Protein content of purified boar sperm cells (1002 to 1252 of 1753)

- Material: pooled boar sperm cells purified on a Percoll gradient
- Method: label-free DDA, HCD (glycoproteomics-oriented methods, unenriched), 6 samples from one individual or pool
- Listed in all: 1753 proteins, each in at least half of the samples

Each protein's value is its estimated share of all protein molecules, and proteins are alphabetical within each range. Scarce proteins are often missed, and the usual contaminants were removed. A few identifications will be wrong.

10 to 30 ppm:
Symbol,Name
A0A287BJW3,Uncharacterized protein
A0A287BKK8,Anth_Ig domain-containing protein
A0A287BR23,DUF4685 domain-containing protein
A0A5G2QEF1,Uncharacterized protein
ABHD16A,Alpha/beta hydrolase domain-containing protein 16A
ABHD16B,Abhydrolase domain containing 16B
ACAT2,Acetyl-CoA acetyltransferase 2
ACSS1,Acetyl-coenzyme A synthetase
ADAM20,Uncharacterized protein
AFG1L,AFG1 like ATPase
AGRN,Agrin
AK3,"GTP:AMP phosphotransferase AK3, mitochondrial"
AKAP14,Uncharacterized protein
ALPL,Alkaline phosphatase
ANKEF1,Ankyrin repeat and EF-hand domain containing 1
ANXA2,Annexin
ANXA5,Annexin
APEH,Acyl-peptide hydrolase
APRT,Adenine phosphoribosyltransferase
AQP5,Aquaporin-5
ARF4,ADP ribosylation factor 4
ARFGEF2,ADP ribosylation factor guanine nucleotide exchange factor 2
ARL1,ADP ribosylation factor like GTPase 1
ASB5,Ankyrin repeat and SOCS box containing 5
ATP2B4,Calcium-transporting ATPase
ATP6V1F,V-type proton ATPase subunit F
BAG2,BAG cochaperone 2
BAG6,Large proline-rich protein BAG6
BOLA3,BolA family member 3
BRD4,Bromodomain containing 4
C14H8orf74,Chromosome 14 C8orf74 homolog
C3H2orf81,Chromosome 3 C2orf81 homolog
CALR,Calreticulin
CALU,Calumenin
CAPZA1,F-actin-capping protein subunit alpha
CARHSP1,Calcium regulated heat stable protein 1
CAST,Calpain inhibitor
CBR4,Carbonyl reductase 4
CCDC113,Coiled-coil domain containing 113
CCDC38,Coiled-coil domain containing 38
CCDC39,Coiled-coil domain-containing protein 39
CCDC40,Coiled-coil domain containing 40
CCDC90B,Coiled-coil domain containing 90B
CCDC96,Coiled-coil domain containing 96
CD177,CD177 molecule
CDH1,Cadherin-1
CENPA,Centromere protein A
CFAP157,Cilia- and flagella-associated protein 157
CFAP299,Cilia- and flagella-associated protein 299
CFAP43,Cilia- and flagella-associated protein 43
CFAP70,Cilia and flagella associated protein 70
CFAP91,CFAP91 domain-containing protein
CHMP5,Uncharacterized protein
CHRDL2,Chordin like 2
CLEC16A,C-type lectin domain containing 16A
CLPSL2,Uncharacterized protein
CLTC,Clathrin heavy chain
CMPK1,UMP-CMP kinase
CPE,Carboxypeptidase E
CRAT,Carnitine O-acetyltransferase
CST11,Cystatin 11
CTSB,Cathepsin B
CTSH,Pro-cathepsin H
CTSL,Procathepsin L
CXHXorf65,Chromosome X CXorf65 homolog
DAZAP1,Uncharacterized protein
DDB1,DNA damage-binding protein 1
DECR1,"2,4-dienoyl-CoA reductase 1"
DGUOK,Deoxyguanosine kinase
DNAH10,Dynein axonemal heavy chain 10
DNAH3,Dynein axonemal heavy chain 3
DNAH6,Uncharacterized protein
DNAI3,Dynein axonemal intermediate chain 3
DNAI7,Dynein axonemal intermediate chain 7
DNAJA3,Uncharacterized protein
DNAJB4,DnaJ heat shock protein family (Hsp40) member B4
DNAJB6,J domain-containing protein
DNM3,Dynamin GTPase
DRC1,Coiled-coil domain-containing protein 164
DRC3,Dynein regulatory complex subunit 3
DRC7,Coiled-coil domain-containing protein 135
DTYMK,dTMP kinase
EDDM13,Epididymal protein 13
EEF1G,Elongation factor 1-gamma
ENO4,2-phospho-D-glycerate hydro-lyase
FAM221B,Family with sequence similarity 221 member B
FAM81B,Family with sequence similarity 81 member B
FBXO36,F-box only protein 36
FDPS,Farnesyl diphosphate synthase
FDXR,"NADPH:adrenodoxin oxidoreductase, mitochondrial"
GALC,Galactocerebrosidase
GANAB,Neutral alpha-glucosidase AB
GARS1,Diadenosine tetraphosphate synthetase
GAS6,Growth arrest specific 6
GBA1,Lysosomal acid glucosylceramidase
GLB1,Beta-galactosidase
GLMN,"Glomulin, FKBP associated protein"
GLUD1,"Glutamate dehydrogenase 1, mitochondrial"
GLYCTK,Glycerate kinase
GNPDA1,Glucosamine-6-phosphate isomerase
GNS,N-acetylglucosamine-6-sulfatase
GRB2,Growth factor receptor bound protein 2
GRPEL1,GrpE protein homolog
GSN,Actin-depolymerizing factor
GSR,Glutathione reductase
HDHD2,Haloacid dehalogenase like hydrolase domain containing 2
HMOX2,Heme oxygenase
HSCB,HscB mitochondrial iron-sulfur cluster cochaperone
HVCN1,Hydrogen voltage-gated channel 1
IQANK1,IQ motif and ankyrin repeat containing 1
IQCA1,IQ motif containing with AAA domain 1
IQCF6,IQ motif containing F6
IQCK,IQ domain-containing protein K isoform 1
IQGAP1,Uncharacterized protein
IQUB,IQ motif and ubiquitin domain containing
ITM2B,Integral membrane protein 2
KIF9,Kinesin-like protein
L2HGDH,L-2-hydroxyglutarate dehydrogenase
LCP1,Lymphocyte cytosolic protein 1
LETMD1,LETM1 domain containing 1
LEXM,Lymphocyte expansion molecule
LGALS3BP,Galectin-3-binding protein
LHB,Lutropin subunit beta
LMAN1,"Lectin, mannose binding 1"
LMNTD1,Lamin tail domain containing 1
LOC100523736,Uncharacterized protein
LOC100525452,Zinc finger protein 474
LOC100738909,Protein FAM228B isoform a
LOC102164346,FAM75 domain-containing protein
LRRC74A,Leucine rich repeat containing 74A
LRRCC1,Leucine rich repeat and coiled-coil centrosomal protein 1
LRRIQ3,Leucine rich repeats and IQ motif containing 3
LTA4H,Leukotriene A(4) hydrolase
MACROD1,Mono-ADP ribosylhydrolase 1
MAN2B1,Alpha-mannosidase
MCCC1,Methylcrotonoyl-CoA carboxylase 1
MCCC2,Methylcrotonoyl-CoA carboxylase 2
MORN3,MORN repeat containing 3
MPO,Myeloperoxidase
MROH1,Maestro heat like repeat family member 1
MT-CO1,Cytochrome c oxidase subunit 1
MT-ND4,NADH-ubiquinone oxidoreductase chain 4
MTX1,Metaxin-1
MYL6B,Uncharacterized protein
NCSTN,Nicastrin
NDRG3,N-myc downstream-regulated gene 3 protein
NDUFAF7,Protein arginine methyltransferase NDUFAF7
NIF3L1,NIF3-like protein 1
NIT1,Nitrilase 1
NPTN,Neuroplastin
NT5C,"5, 3-nucleotidase, cytosolic"
NUCB1,Nucleobindin-1
NUDT2,Bis(5'-nucleosyl)-tetraphosphatase [asymmetrical]
ODF3L2,Outer dense fiber of sperm tails 3 like 2
OS9,OS9 endoplasmic reticulum lectin
OSBP2,Oxysterol-binding protein
OXSR1,Serine/threonine-protein kinase OSR1
P12069,Lysozyme C-3
P4HB,Protein disulfide-isomerase
PAM,Peptidyl-glycine alpha-amidating monooxygenase isoform X20
PCK2,Phosphoenolpyruvate carboxykinase (GTP)
PDCD6,Programmed cell death 6
PDIA3,Protein disulfide-isomerase
PFDN2,Prefoldin subunit 2
PFDN5,Uncharacterized protein
PLS3,Plastin 3
PMM2,Phosphomannomutase
POC1B,POC1 centriolar protein B
PPIF,Peptidyl-prolyl cis-trans isomerase
PPIL6,Peptidyl-prolyl cis-trans isomerase-like 6 isoform 1
PPM1A,"Protein phosphatase, Mg2+/Mn2+ dependent 1A"
PPP1CB,Serine/threonine-protein phosphatase PP1-beta catalytic subunit
PPP1R2,Uncharacterized protein
PPP2R5A,Serine/threonine-protein phosphatase 2A 56 kDa regulatory subunit
PRMT5,Protein arginine N-methyltransferase 5
PRNP,Major prion protein
PRPS1,Pribosyltran_N domain-containing protein
PRPS1L1,Ribose-phosphate diphosphokinase
PRSS45P,Peptidase S1 domain-containing protein
PSMD7,"Proteasome 26S subunit, non-ATPase 7"
PTS,6-pyruvoyl tetrahydrobiopterin synthase
PYCR3,Pyrroline-5-carboxylate reductase
RAB5C,"RAB5C, member RAS oncogene family"
RAC1,Rac family small GTPase 1
RAC2,Rac family small GTPase 2
RAD23A,UV excision repair protein RAD23
RAE1,mRNA export factor
RALA,Small monomeric GTPase
RAP1A,"RAP1A, member of RAS oncogene family"
RBSN,"Rabenosyn, RAB effector"
REEP5,Receptor expression-enhancing protein
RELCH,LisH domain and HEAT repeat-containing protein KIAA1468 isoform b
REXO2,"Oligoribonuclease, mitochondrial"
RNF138,RING-type E3 ubiquitin transferase
RNPEP,Aminopeptidase B isoform a
RPE,Ribulose-phosphate 3-epimerase
RPIA,Ribose-5-phosphate isomerase
RPLP0,60S acidic ribosomal protein P0
RPLP2,60S acidic ribosomal protein P2
S100A6,Protein S100
SCAMP2,Secretory carrier-associated membrane protein
SCO2,Thioredoxin domain-containing protein
SCPEP1,Carboxypeptidase
SDC2,Syndecan
SDF4,45 kDa calcium-binding protein
SELENOV,Selenoprotein V
SEPTIN5,Septin
SERHL2,AB hydrolase-1 domain-containing protein
SERPINB6,Serpin family B member 6
SERPINI1,Serpin family I member 1
SH3D21,SH3 domain containing 21
SH3GL3,"SH3 domain containing GRB2 like 3, endophilin A3"
SLC25A11,Mitochondrial 2-oxoglutarate/malate carrier protein
SLC44A5,Solute carrier family 44 member 5
SLC9A3R1,Na(+)/H(+) exchange regulatory cofactor NHE-RF
SLC9B1,Na_H_Exchanger domain-containing protein
SPAG11,Uncharacterized protein
SPATA24,Spermatogenesis associated 24
SPATA4,Spermatogenesis associated 4
SPCS2,Signal peptidase complex subunit 2
SPCS3,Signal peptidase complex subunit 3
SPEF2,Sperm flagellar protein 2
SPEM2,SPEM family member 2
SRSF4,PKS_ER domain-containing protein
STK33,Serine/threonine kinase 33
STPG4,Uncharacterized protein
TAMM41,CDP-diacylglycerol synthase
TANGO2,Transport and golgi organization 2 homolog
TBATA,"Thymus, brain and testes associated"
TEX47,Testis expressed 47
TEX48,Uncharacterized protein
TEX55,Uncharacterized protein
THEGL,Theg spermatid protein like
TMEM126A,Transmembrane protein 126A isoform 1
TMPRSS2,Transmembrane serine protease 2
TOM1L2,TOM1-like protein 2 isoform 3
TRIM42,Tripartite motif containing 42
TRIM45,Tripartite motif containing 45
TSNAXIP1,Translin associated factor X interacting protein 1
TTYH3,Protein tweety homolog
TUBB,Tubulin beta chain
USP5,Ubiquitinyl hydrolase 1
VTA1,Vesicle trafficking 1
WDR1,WD repeat domain 1
WDR64,Uncharacterized protein
WDR77,WD repeat domain 77
XPO1,Exportin 1
XPO7,Exportin 7
YWHAQ,14-3-3 protein theta
ZG16B,Jacalin-type lectin domain-containing protein
ZMYND12,Zinc finger MYND domain-containing protein 12 isoform 1